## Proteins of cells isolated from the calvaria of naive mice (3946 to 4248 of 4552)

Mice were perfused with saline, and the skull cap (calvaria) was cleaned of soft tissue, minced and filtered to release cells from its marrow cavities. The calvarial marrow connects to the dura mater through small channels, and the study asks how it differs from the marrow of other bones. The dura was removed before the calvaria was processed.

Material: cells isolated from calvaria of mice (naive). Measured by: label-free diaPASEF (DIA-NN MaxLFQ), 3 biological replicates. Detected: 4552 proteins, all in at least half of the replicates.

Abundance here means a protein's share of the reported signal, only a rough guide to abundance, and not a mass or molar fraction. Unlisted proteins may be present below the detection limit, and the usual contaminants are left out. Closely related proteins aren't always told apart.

3946. Gphn – Gephyrin	16 ppm, seen in 2 of 3
3947. Mark3 – MAP/microtubule affinity-regulating kinase 3	16 ppm
3948. Hmgcs1 – Hydroxymethylglutaryl-CoA synthase, cytoplasmic	16 ppm, seen in 2 of 3
3949. Grwd1 – Glutamate-rich WD repeat-containing protein 1	16 ppm, seen in 2 of 3
3950. Commd8 – COMM domain-containing protein 8	16 ppm, seen in 2 of 3
3951. Ubash3a – Ubiquitin-associated and SH3 domain-containing protein A	16 ppm, seen in 2 of 3
3952. Exosc6 – Exosome complex component MTR3	16 ppm, seen in 2 of 3
3953. Mrps30 – Large ribosomal subunit protein mL65	16 ppm, seen in 2 of 3
3954. Nol6 – Nucleolar protein 6	16 ppm, seen in 2 of 3
3955. Ttc1 – Tetratricopeptide repeat protein 1	16 ppm, seen in 2 of 3
3956. Cib1 – Calcium and integrin-binding protein 1	16 ppm
3957. Osbpl2 – Oxysterol-binding protein-related protein 2	16 ppm
3958. Pnkd – Probable thioesterase PNKD	16 ppm, seen in 2 of 3
3959. Hikeshi – Protein Hikeshi	16 ppm, seen in 2 of 3
3960. Kiaa2013 – Uncharacterized protein KIAA2013	16 ppm, seen in 2 of 3
3961. Riox1 – Ribosomal oxygenase 1	16 ppm, seen in 2 of 3
3962. Zc3h11a – Zinc finger CCCH domain-containing protein 11A	16 ppm, seen in 2 of 3
3963. Gpr84 – G-protein coupled receptor 84	16 ppm, seen in 2 of 3
3964. Mavs – Mitochondrial antiviral-signaling protein	16 ppm
3965. Tm9sf1 – Transmembrane 9 superfamily member 1	15 ppm, seen in 2 of 3
3966. Gnl3l – Guanine nucleotide-binding protein-like 3-like protein	15 ppm, seen in 2 of 3
3967. Trappc5 – Trafficking protein particle complex subunit 5	15 ppm, seen in 2 of 3
3968. Rprd2 – Regulation of nuclear pre-mRNA domain-containing protein 2	15 ppm, seen in 2 of 3
3969. Utp11 – Probable U3 small nucleolar RNA-associated protein 11	15 ppm, seen in 2 of 3
3970. Tor1a – Torsin-1A	15 ppm, seen in 2 of 3
3971. Prpf39 – Pre-mRNA-processing factor 39	15 ppm, seen in 2 of 3
3972. Wdr33 – pre-mRNA 3' end processing protein WDR33	15 ppm, seen in 2 of 3
3973. Nudt9 – ADP-ribose pyrophosphatase, mitochondrial	15 ppm, seen in 2 of 3
3974. Clptm1 – Putative lipid scramblase CLPTM1	15 ppm, seen in 2 of 3
3975. Clec11a – C-type lectin domain family 11 member A	15 ppm, seen in 2 of 3
3976. Paf1 – RNA polymerase II-associated factor 1 homolog	15 ppm, seen in 2 of 3
3977. E2f4 – Transcription factor E2F4	15 ppm, seen in 2 of 3
3978. Prune1 – Exopolyphosphatase PRUNE1	15 ppm, seen in 2 of 3
3979. Dlg1 – Disks large homolog 1	15 ppm, seen in 2 of 3
3980. Nbas – Neuroblastoma-amplified sequence	15 ppm, seen in 2 of 3
3981. Trex1 – Three-prime repair exonuclease 1	15 ppm, seen in 2 of 3
3982. Med10 – Mediator of RNA polymerase II transcription subunit 10	15 ppm, seen in 2 of 3
3983. Orc6 – Origin recognition complex subunit 6	15 ppm, seen in 2 of 3
3984. Enpp4 – Bis(5'-adenosyl)-triphosphatase enpp4	15 ppm, seen in 2 of 3
3985. Ipo4 – Importin-4	15 ppm, seen in 2 of 3
3986. Mtnd4 – NADH-ubiquinone oxidoreductase chain 4	15 ppm
3987. Ubp1 – Upstream-binding protein 1	15 ppm
3988. Mast3 – Microtubule-associated serine/threonine-protein kinase 3	15 ppm, seen in 2 of 3
3989. Gins1 – DNA replication complex GINS protein PSF1	15 ppm, seen in 2 of 3
3990. Brd1 – Bromodomain-containing protein 1	15 ppm
3991. Cdk5 – Cyclin-dependent kinase 5	15 ppm, seen in 2 of 3
3992. Itch – E3 ubiquitin-protein ligase Itchy	15 ppm, seen in 2 of 3
3993. Selenom – Selenoprotein M	15 ppm, seen in 2 of 3
3994. Sdf4 – 45 kDa calcium-binding protein	15 ppm, seen in 2 of 3
3995. Hdac3 – Histone deacetylase 3	15 ppm, seen in 2 of 3
3996. Rala – Ras-related protein Ral-A	15 ppm, seen in 2 of 3
3997. Gosr2 – Golgi SNAP receptor complex member 2	15 ppm, seen in 2 of 3
3998. Washc4 – WASH complex subunit 4	15 ppm, seen in 2 of 3
3999. 9930111J21Rik1 – RIKEN cDNA 9930111J21 gene 1	15 ppm, seen in 2 of 3
4000. Dnajb2 – DnaJ homolog subfamily B member 2	15 ppm, seen in 2 of 3
4001. Zbtb7a – Zinc finger and BTB domain-containing protein 7A	15 ppm, seen in 2 of 3
4002. Ubxn4 – UBX domain-containing protein 4	15 ppm, seen in 2 of 3
4003. Sec24b – Sec24-related gene family, member B (S. cerevisiae)	15 ppm, seen in 2 of 3
4004. Hddc2 – 5'-deoxynucleotidase HDDC2	15 ppm, seen in 2 of 3
4005. Ralgapb – Ral GTPase-activating protein subunit beta	15 ppm, seen in 2 of 3
4006. Cops7b – COP9 signalosome complex subunit 7b	15 ppm, seen in 2 of 3
4007. Ppfia2 – Liprin-alpha-2	15 ppm, seen in 2 of 3
4008. Kntc1 – Kinetochore-associated protein 1	15 ppm, seen in 2 of 3
4009. Morf4l1 – Mortality factor 4-like protein 1	15 ppm, seen in 2 of 3
4010. Nvl – Nuclear valosin-containing protein-like	15 ppm, seen in 2 of 3
4011. Fkbp8 – Peptidyl-prolyl cis-trans isomerase FKBP8	15 ppm, seen in 2 of 3
4012. Trmt5 – tRNA (guanine(37)-N(1))-methyltransferase	15 ppm, seen in 2 of 3
4013. Ddx50 – ATP-dependent RNA helicase DDX50	15 ppm, seen in 2 of 3
4014. Itga5 – Integrin alpha-5	15 ppm, seen in 2 of 3
4015. Ctnna1 – Catenin alpha-1	14 ppm, seen in 2 of 3
4016. Lamtor4 – Ragulator complex protein LAMTOR4	14 ppm, seen in 2 of 3
4017. Atg16l1 – Autophagy-related protein 16-1	14 ppm, seen in 2 of 3
4018. Trim10 – Tripartite motif-containing protein 10	14 ppm, seen in 2 of 3
4019. Tmem11 – Transmembrane protein 11, mitochondrial	14 ppm, seen in 2 of 3
4020. Fry – Protein furry homolog	14 ppm, seen in 2 of 3
4021. Ranbp9 – Ran-binding protein 9	14 ppm, seen in 2 of 3
4022. Rbm27 – RNA-binding protein 27	14 ppm, seen in 2 of 3
4023. Igfbp5 – Insulin-like growth factor-binding protein 5	14 ppm, seen in 2 of 3
4024. H1-6 – Histone H1t	14 ppm, seen in 2 of 3
4025. Myo1b – Unconventional myosin-Ib	14 ppm, seen in 2 of 3
4026. Cog6 – Conserved oligomeric Golgi complex subunit 6	14 ppm, seen in 2 of 3
4027. Icam1 – Intercellular adhesion molecule 1	14 ppm, seen in 2 of 3
4028. Abi3 – ABI gene family member 3	14 ppm, seen in 2 of 3
4029. Fam241a – Uncharacterized protein FAM241A	14 ppm, seen in 2 of 3
4030. Dhodh – Dihydroorotate dehydrogenase (quinone), mitochondrial	14 ppm, seen in 2 of 3
4031. Nfic/Nfix/Nfib/… – Nuclear factor 1 C-type	14 ppm, seen in 2 of 3
4032. Fyttd1 – UAP56-interacting factor	14 ppm, seen in 2 of 3
4033. Ythdc2 – 3'-5' RNA helicase YTHDC2	14 ppm, seen in 2 of 3
4034. Tprg1l – Tumor protein p63-regulated gene 1-like protein	14 ppm, seen in 2 of 3
4035. Rbks – Ribokinase	14 ppm, seen in 2 of 3
4036. Cyb5r4 – Cytochrome b5 reductase 4	14 ppm, seen in 2 of 3
4037. Fto – Alpha-ketoglutarate-dependent dioxygenase FTO	14 ppm
4038. Cilp2 – Cartilage intermediate layer protein 2	14 ppm
4039. Ndufaf3 – NADH dehydrogenase [ubiquinone] 1 alpha subcomplex assembly factor 3	14 ppm, seen in 2 of 3
4040. Trip11 – Thyroid hormone receptor interactor 11	14 ppm, seen in 2 of 3
4041. Clec1b – C-type lectin domain family 1 member B	14 ppm, seen in 2 of 3
4042. Snf8 – Vacuolar-sorting protein SNF8	14 ppm, seen in 2 of 3
4043. Kcmf1 – E3 ubiquitin-protein ligase KCMF1	14 ppm
4044. Zeb2 – Zinc finger E-box-binding homeobox 2	14 ppm, seen in 2 of 3
4045. Vps33a – Vacuolar protein sorting-associated protein 33A	14 ppm, seen in 2 of 3
4046. Serpinb9 – Leukocyte elastase inhibitor	14 ppm, seen in 2 of 3
4047. Rbl1 – Retinoblastoma-like protein 1	14 ppm, seen in 2 of 3
4048. Hectd3 – E3 ubiquitin-protein ligase HECTD3	14 ppm
4049. Dctn4 – Dynactin subunit 4	14 ppm, seen in 2 of 3
4050. Emilin1 – EMILIN-1	14 ppm, seen in 2 of 3
4051. Trim58 – E3 ubiquitin-protein ligase TRIM58	14 ppm, seen in 2 of 3
4052. Ube2r2 – Ubiquitin-conjugating enzyme E2 R2	14 ppm, seen in 2 of 3
4053. Ugt2b1 – UDP-glucuronosyltransferase	14 ppm, seen in 2 of 3
4054. Ddx20 – Probable ATP-dependent RNA helicase DDX20	14 ppm, seen in 2 of 3
4055. Vps39 – Vam6/Vps39-like protein	14 ppm, seen in 2 of 3
4056. Rbp1 – Retinol-binding protein 1	14 ppm, seen in 2 of 3
4057. Nxn – Nucleoredoxin	14 ppm, seen in 2 of 3
4058. Rb1 – Retinoblastoma-associated protein	14 ppm, seen in 2 of 3
4059. Prkar2a – cAMP-dependent protein kinase type II-alpha regulatory subunit	14 ppm, seen in 2 of 3
4060. Pltp – Phospholipid transfer protein	14 ppm, seen in 2 of 3
4061. Cyp20a1 – Cytochrome P450 20A1	14 ppm, seen in 2 of 3
4062. Pcdhga5 – Protocadherin gamma A5	14 ppm, seen in 2 of 3
4063. Pex19 – Peroxisomal biogenesis factor 19	14 ppm, seen in 2 of 3
4064. Sra1 – Steroid receptor RNA activator 1	14 ppm, seen in 2 of 3
4065. Exosc2 – Exosome complex component RRP4	14 ppm
4066. Mrpl53 – Large ribosomal subunit protein mL53	14 ppm, seen in 2 of 3
4067. Steap4 – Metalloreductase STEAP4	14 ppm, seen in 2 of 3
4068. Rnf114 – E3 ubiquitin-protein ligase RNF114	14 ppm, seen in 2 of 3
4069. Chchd4 – Mitochondrial intermembrane space import and assembly protein 40	14 ppm, seen in 2 of 3
4070. Zfand2b – AN1-type zinc finger protein 2B	14 ppm, seen in 2 of 3
4071. Scly – Selenocysteine lyase	14 ppm, seen in 2 of 3
4072. Trabd – TraB domain-containing protein	14 ppm, seen in 2 of 3
4073. Wdr81 – WD repeat-containing protein 81	14 ppm, seen in 2 of 3
4074. Tfb1m – Dimethyladenosine transferase 1, mitochondrial	14 ppm, seen in 2 of 3
4075. Dmd – Dystrophin	14 ppm, seen in 2 of 3
4076. Wrn – Bifunctional 3'-5' exonuclease/ATP-dependent helicase WRN	14 ppm, seen in 2 of 3
4077. Gstt1 – Glutathione S-transferase theta-1	14 ppm, seen in 2 of 3
4078. Traf3ip3 – TRAF3-interacting JNK-activating modulator	14 ppm
4079. Alg5 – Dolichyl-phosphate beta-glucosyltransferase	14 ppm, seen in 2 of 3
4080. Elac2 – Zinc phosphodiesterase ELAC protein 2	14 ppm, seen in 2 of 3
4081. Maea – E3 ubiquitin-protein transferase MAEA	14 ppm, seen in 2 of 3
4082. Mta3 – Metastasis-associated protein MTA3	14 ppm, seen in 2 of 3
4083. Tmx2 – Thioredoxin-related transmembrane protein 2	14 ppm, seen in 2 of 3
4084. Prim2 – DNA primase large subunit	14 ppm, seen in 2 of 3
4085. Rab22a – Ras-related protein Rab-22A	14 ppm, seen in 2 of 3
4086. Irf8 – Interferon regulatory factor 8	14 ppm, seen in 2 of 3
4087. Pwp2 – Periodic tryptophan protein 2 homolog	14 ppm
4088. Pdcd11 – Protein RRP5 homolog	14 ppm, seen in 2 of 3
4089. Rpf2 – Ribosome production factor 2 homolog	14 ppm
4090. Arih2 – E3 ubiquitin-protein ligase ARIH2	14 ppm, seen in 2 of 3
4091. Kin – DNA/RNA-binding protein KIN17	14 ppm, seen in 2 of 3
4092. Tprkb – EKC/KEOPS complex subunit Tprkb	14 ppm, seen in 2 of 3
4093. Emilin2 – EMILIN-2	13 ppm, seen in 2 of 3
4094. Casp2 – Caspase-2	13 ppm, seen in 2 of 3
4095. Slc38a1 – Sodium-coupled neutral amino acid symporter 1	13 ppm, seen in 2 of 3
4096. Ssna1 – Microtubule nucleation factor SSNA1	13 ppm, seen in 2 of 3
4097. Bmx – Cytoplasmic tyrosine-protein kinase BMX	13 ppm
4098. Uck2 – Uridine-cytidine kinase 2	13 ppm, seen in 2 of 3
4099. Frmd5 – FERM domain-containing protein 5	13 ppm, seen in 2 of 3
4100. Fn3k – Fructosamine-3-kinase	13 ppm, seen in 2 of 3
4101. Prkacb – cAMP-dependent protein kinase catalytic subunit beta	13 ppm, seen in 2 of 3
4102. Man2c1 – Alpha-mannosidase 2C1	13 ppm
4103. Xpo6 – Exportin-6	13 ppm, seen in 2 of 3
4104. Mrps9 – Small ribosomal subunit protein uS9m	13 ppm
4105. Mrpl15 – Large ribosomal subunit protein uL15m	13 ppm, seen in 2 of 3
4106. Pik3ca – Phosphatidylinositol 4,5-bisphosphate 3-kinase catalytic subunit alpha isoform	13 ppm, seen in 2 of 3
4107. Timm29 – Mitochondrial import inner membrane translocase subunit Tim29	13 ppm, seen in 2 of 3
4108. Rps6kb2 – Ribosomal protein S6 kinase beta-2	13 ppm, seen in 2 of 3
4109. Ints4 – Integrator complex subunit 4	13 ppm
4110. Cep76 – Centrosomal protein of 76 kDa	13 ppm, seen in 2 of 3
4111. Gabpb1 – GA-binding protein subunit beta-1	13 ppm, seen in 2 of 3
4112. Snx17 – Sorting nexin-17	13 ppm, seen in 2 of 3
4113. Map4k1 – Mitogen-activated protein kinase kinase kinase kinase 1	13 ppm, seen in 2 of 3
4114. Actr1b – Beta-centractin	13 ppm, seen in 2 of 3
4115. Commd5 – COMM domain-containing protein 5	13 ppm, seen in 2 of 3
4116. Taf4 – TATA-box-binding protein-associated factor 4	13 ppm
4117. Trappc11 – Trafficking protein particle complex subunit 11	13 ppm, seen in 2 of 3
4118. Slc25a51 – Mitochondrial nicotinamide adenine dinucleotide transporter SLC25A51	13 ppm, seen in 2 of 3
4119. Clec3b – Tetranectin	13 ppm, seen in 2 of 3
4120. Prkca – Protein kinase C alpha type	13 ppm, seen in 2 of 3
4121. Shc1 – SHC-transforming protein 1	13 ppm, seen in 2 of 3
4122. Eif2b4 – Translation initiation factor eIF2B subunit delta	13 ppm, seen in 2 of 3
4123. Robo1 – Roundabout homolog 1	13 ppm, seen in 2 of 3
4124. Rsf1 – Remodeling and spacing factor 1	13 ppm, seen in 2 of 3
4125. Cwc27 – Spliceosome-associated protein CWC27 homolog	13 ppm, seen in 2 of 3
4126. Mrgbp – MRG/MORF4L-binding protein	13 ppm, seen in 2 of 3
4127. Lipe – Hormone-sensitive lipase	13 ppm, seen in 2 of 3
4128. Fam234a – Protein FAM234A	13 ppm, seen in 2 of 3
4129. Gzma – Granzyme A	13 ppm, seen in 2 of 3
4130. Morf4l2 – Mortality factor 4-like protein 2	13 ppm, seen in 2 of 3
4131. Slc4a2 – Anion exchange protein 2	13 ppm, seen in 2 of 3
4132. Limd1 – LIM domain-containing protein 1	13 ppm, seen in 2 of 3
4133. Kdm3b – Lysine-specific demethylase 3B	13 ppm, seen in 2 of 3
4134. Srpk1 – SRSF protein kinase 1	13 ppm, seen in 2 of 3
4135. Sp3 – Transcription factor Sp3	13 ppm, seen in 2 of 3
4136. Zfpl1 – Zinc finger protein-like 1	13 ppm, seen in 2 of 3
4137. Vps45 – Vacuolar protein sorting-associated protein 45	13 ppm, seen in 2 of 3
4138. Zwilch – Protein zwilch homolog	13 ppm, seen in 2 of 3
4139. Dhx58 – ATP-dependent RNA helicase DHX58	13 ppm, seen in 2 of 3
4140. Uap1 – UDP-N-acetylhexosamine pyrophosphorylase	13 ppm, seen in 2 of 3
4141. Wdr44 – WD repeat-containing protein 44	13 ppm, seen in 2 of 3
4142. Arhgap18 – Rho GTPase-activating protein 18	13 ppm, seen in 2 of 3
4143. Zc3h13 – Zinc finger CCCH domain-containing protein 13	13 ppm, seen in 2 of 3
4144. Bcap29 – B-cell receptor-associated protein 29	13 ppm, seen in 2 of 3
4145. Kynu – Kynureninase	13 ppm, seen in 2 of 3
4146. Gbp3 – Guanylate-binding protein 3	13 ppm, seen in 2 of 3
4147. Ccn2 – CCN family member 2	13 ppm, seen in 2 of 3
4148. Dpp4 – Dipeptidyl peptidase 4	13 ppm, seen in 2 of 3
4149. Nhlrc3 – NHL repeat-containing protein 3	13 ppm, seen in 2 of 3
4150. Mup2 – Major urinary protein 2	13 ppm
4151. Prg4 – Proteoglycan 4	13 ppm, seen in 2 of 3
4152. Isca1 – Iron-sulfur cluster assembly 1 homolog, mitochondrial	13 ppm, seen in 2 of 3
4153. Rraga – Ras-related GTP-binding protein A	13 ppm, seen in 2 of 3
4154. Nt5e – 5'-nucleotidase	13 ppm, seen in 2 of 3
4155. Eif2ak2 – Interferon-induced, double-stranded RNA-activated protein kinase	13 ppm, seen in 2 of 3
4156. Tex30 – Testis-expressed protein 30	13 ppm, seen in 2 of 3
4157. Taf5 – Transcription initiation factor TFIID subunit 5	13 ppm, seen in 2 of 3
4158. Lyst – Lysosomal-trafficking regulator	13 ppm, seen in 2 of 3
4159. Sil1 – Nucleotide exchange factor SIL1	13 ppm, seen in 2 of 3
4160. Smdt1 – Essential MCU regulator, mitochondrial	13 ppm, seen in 2 of 3
4161. Cul2 – Cullin-2	13 ppm, seen in 2 of 3
4162. Ppm1b – Protein phosphatase 1B	13 ppm, seen in 2 of 3
4163. Yipf4 – Protein YIPF4	13 ppm, seen in 2 of 3
4164. Bcs1l – Mitochondrial chaperone BCS1	13 ppm, seen in 2 of 3
4165. Kdm2a – Lysine-specific demethylase 2A	13 ppm, seen in 2 of 3
4166. Srpk2 – SRSF protein kinase 2	13 ppm, seen in 2 of 3
4167. Mcat – Malonyl-CoA-acyl carrier protein transacylase, mitochondrial	13 ppm, seen in 2 of 3
4168. Sun1 – SUN domain-containing protein 1	13 ppm, seen in 2 of 3
4169. Ints5 – Integrator complex subunit 5	13 ppm, seen in 2 of 3
4170. Dmap1 – DNA methyltransferase 1-associated protein 1	13 ppm, seen in 2 of 3
4171. Golga3 – Golgin subfamily A member 3	13 ppm, seen in 2 of 3
4172. Fam114a2 – Protein FAM114A2	13 ppm, seen in 2 of 3
4173. Slc35b1 – Solute carrier family 35 member B1	13 ppm, seen in 2 of 3
4174. Vps18 – Vacuolar protein sorting-associated protein 18 homolog	13 ppm, seen in 2 of 3
4175. Grap2 – GRB2-related adaptor protein 2	13 ppm
4176. Mettl3 – N(6)-adenosine-methyltransferase catalytic subunit METTL3	12 ppm, seen in 2 of 3
4177. Spon1 – Spondin-1	12 ppm, seen in 2 of 3
4178. Abcg3 – ATP-binding cassette sub-family G member 3	12 ppm, seen in 2 of 3
4179. Sobp – Sine oculis-binding protein homolog	12 ppm, seen in 2 of 3
4180. Ankrd29 – Ankyrin repeat domain 29	12 ppm, seen in 2 of 3
4181. Galm – Galactose mutarotase	12 ppm, seen in 2 of 3
4182. Mrps5 – Small ribosomal subunit protein uS5m	12 ppm, seen in 2 of 3
4183. Ggt5 – Glutathione hydrolase 5 proenzyme	12 ppm, seen in 2 of 3
4184. Clptm1l – Lipid scramblase CLPTM1L	12 ppm, seen in 2 of 3
4185. Mrpl57 – Large ribosomal subunit protein mL63	12 ppm, seen in 2 of 3
4186. Pgm3 – Phosphoacetylglucosamine mutase	12 ppm, seen in 2 of 3
4187. Prpf38b – Pre-mRNA-splicing factor 38B	12 ppm, seen in 2 of 3
4188. Kera – Keratocan	12 ppm, seen in 2 of 3
4189. Cdkn2d – Cyclin-dependent kinase 4 inhibitor D	12 ppm, seen in 2 of 3
4190. Lpgat1 – Acyl-CoA:lysophosphatidylglycerol acyltransferase 1	12 ppm
4191. Brd2 – Bromodomain-containing protein 2	12 ppm, seen in 2 of 3
4192. Psme4 – Proteasome activator complex subunit 4	12 ppm
4193. Stn1 – CST complex subunit STN1	12 ppm, seen in 2 of 3
4194. Utp20 – Small subunit processome component 20 homolog	12 ppm, seen in 2 of 3
4195. Smc6 – Structural maintenance of chromosomes protein 6	12 ppm, seen in 2 of 3
4196. Myo1d – Unconventional myosin-Id	12 ppm, seen in 2 of 3
4197. Slc12a9 – Solute carrier family 12 member 9	12 ppm, seen in 2 of 3
4198. Rps6ka4 – Ribosomal protein S6 kinase alpha-4	12 ppm, seen in 2 of 3
4199. Tbc1d9b – TBC1 domain family member 9B	12 ppm, seen in 2 of 3
4200. Bcl2 – Apoptosis regulator Bcl-2	12 ppm, seen in 2 of 3
4201. Cask – Peripheral plasma membrane protein CASK	12 ppm, seen in 2 of 3
4202. Exosc1 – Exosome complex component CSL4	12 ppm, seen in 2 of 3
4203. Mtor – Serine/threonine-protein kinase mTOR	12 ppm, seen in 2 of 3
4204. Mthfd2 – Bifunctional methylenetetrahydrofolate dehydrogenase/cyclohydrolase, mitochondrial	12 ppm, seen in 2 of 3
4205. Cfap20 – Cilia- and flagella-associated protein 20	12 ppm, seen in 2 of 3
4206. Klc4 – Kinesin light chain 4	12 ppm, seen in 2 of 3
4207. Mkln1 – Muskelin	12 ppm, seen in 2 of 3
4208. Tmem214 – Transmembrane protein 214	12 ppm
4209. Hbb-y – Hemoglobin subunit epsilon-Y2	12 ppm, seen in 2 of 3
4210. Cdc23 – Cell division cycle protein 23 homolog	12 ppm, seen in 2 of 3
4211. Adgrg1 – Adhesion G-protein coupled receptor G1	12 ppm, seen in 2 of 3
4212. Mrps15 – Small ribosomal subunit protein uS15m	12 ppm, seen in 2 of 3
4213. Rnf2 – E3 ubiquitin-protein ligase RING2	12 ppm, seen in 2 of 3
4214. Mthfs – 5-formyltetrahydrofolate cyclo-ligase	12 ppm, seen in 2 of 3
4215. Q3TQI7 – Splicing factor C9orf78 homolog	12 ppm, seen in 2 of 3
4216. Slc66a3 – Solute carrier family 66 member 3	12 ppm, seen in 2 of 3
4217. Acsl4 – Long-chain-fatty-acid--CoA ligase 4	12 ppm, seen in 2 of 3
4218. Ndufaf4 – NADH dehydrogenase [ubiquinone] 1 alpha subcomplex assembly factor 4	12 ppm, seen in 2 of 3
4219. Thada – tRNA (32-2'-O)-methyltransferase regulator THADA	12 ppm, seen in 2 of 3
4220. Spin1 – Spindlin-1	12 ppm, seen in 2 of 3
4221. Cep250 – Centrosome-associated protein CEP250	12 ppm, seen in 2 of 3
4222. Ctdsp1 – Carboxy-terminal domain RNA polymerase II polypeptide A small phosphatase 1	12 ppm, seen in 2 of 3
4223. Zc3hc1 – Zinc finger C3HC-type protein 1	12 ppm, seen in 2 of 3
4224. Alg9 – Alpha-1,2-mannosyltransferase ALG9	12 ppm, seen in 2 of 3
4225. Atpaf1 – ATP synthase mitochondrial F1 complex assembly factor 1	12 ppm, seen in 2 of 3
4226. Mcl1 – Induced myeloid leukemia cell differentiation protein Mcl-1 homolog	12 ppm, seen in 2 of 3
4227. Thtpa – Thiamine-triphosphatase	12 ppm, seen in 2 of 3
4228. Slc7a5 – Large neutral amino acids transporter small subunit 1	12 ppm, seen in 2 of 3
4229. App – Amyloid-beta precursor protein	12 ppm, seen in 2 of 3
4230. Med30 – Mediator of RNA polymerase II transcription subunit 30	12 ppm, seen in 2 of 3
4231. Ssh2 – Protein phosphatase Slingshot homolog 2	12 ppm, seen in 2 of 3
4232. Kbtbd11 – Kelch repeat and BTB domain-containing protein 11	12 ppm, seen in 2 of 3
4233. Rps6ka2 – Ribosomal protein S6 kinase alpha-2	12 ppm, seen in 2 of 3
4234. Mepce – 7SK snRNA methylphosphate capping enzyme	12 ppm, seen in 2 of 3
4235. Gdap2 – Ganglioside-induced differentiation-associated protein 2	12 ppm, seen in 2 of 3
4236. Rbck1 – RanBP-type and C3HC4-type zinc finger-containing protein 1	12 ppm, seen in 2 of 3
4237. Sars2 – Serine--tRNA ligase, mitochondrial	12 ppm, seen in 2 of 3
4238. Gne – Bifunctional UDP-N-acetylglucosamine 2-epimerase/N-acetylmannosamine kinase	12 ppm, seen in 2 of 3
4239. Haao – 3-hydroxyanthranilate 3,4-dioxygenase	12 ppm, seen in 2 of 3
4240. Stard5 – StAR-related lipid transfer protein 5	12 ppm
4241. Dnmt3a – DNA (cytosine-5)-methyltransferase 3A	12 ppm, seen in 2 of 3
4242. Abcc4 – ATP-binding cassette sub-family C member 4	12 ppm, seen in 2 of 3
4243. Ppil2 – RING-type E3 ubiquitin-protein ligase PPIL2	12 ppm, seen in 2 of 3
4244. Tgfbr3 – Transforming growth factor beta receptor type 3	12 ppm, seen in 2 of 3
4245. Cgref1 – Cell growth regulator with EF hand domain protein 1	12 ppm, seen in 2 of 3
4246. Ube2q1 – Ubiquitin-conjugating enzyme E2 Q1	12 ppm, seen in 2 of 3
4247. Relch – RAB11-binding protein RELCH	12 ppm, seen in 2 of 3
4248. Pole – DNA polymerase epsilon catalytic subunit A	12 ppm, seen in 2 of 3